Title: Homo sapiens Inward rectifier potassium channel 13 (KCNJ13)

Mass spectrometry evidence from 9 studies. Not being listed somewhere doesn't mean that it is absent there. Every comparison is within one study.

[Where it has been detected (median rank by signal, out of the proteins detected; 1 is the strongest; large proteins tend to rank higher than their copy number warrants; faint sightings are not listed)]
• iris; rank 1300 of 2800 (1 study)
• jejunal mucosa; rank 3200 of 6400 (1 study)
• iPSC-derived retinal pigment epithelium; rank 3900 of 7600 (1 study)
• brain organoids (Homo sapiens with Oropouche virus); rank 3400 of 5200 (1 study)
• cerebral organoids; rank 3700 of 6100 (1 study)

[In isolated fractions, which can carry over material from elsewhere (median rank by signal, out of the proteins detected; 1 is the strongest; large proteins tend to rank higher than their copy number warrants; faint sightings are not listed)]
• retinal pigment epithelium, mitochondria-enriched fraction; rank 800 of 4100 (1 study)
• hippocampus, RIPA buffer extract; rank 800 of 4200 (1 study)
• hippocampus, lysis buffer extract; rank 860 of 4300 (1 study)
• retina, RIPA buffer extract; rank 1300 of 4600 (1 study)

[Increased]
• gefitinib-resistant HCC827/GR vs parental HCC827 — human HCC827 lung adenocarcinoma cells — quantified only in GR resistant (n=3)
• apical-out suspension culture vs Matrigel culture, both in differentiation medium for 6 days — human jejunal enteroids derived from adult stem cells — quantified only in Apical-out enteroids (n=4)

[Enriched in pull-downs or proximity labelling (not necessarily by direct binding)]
• Env BioID vs negative control — BioID proximity-labelled proteins from human T-REx HEK293 cells — 6.1x (n=4)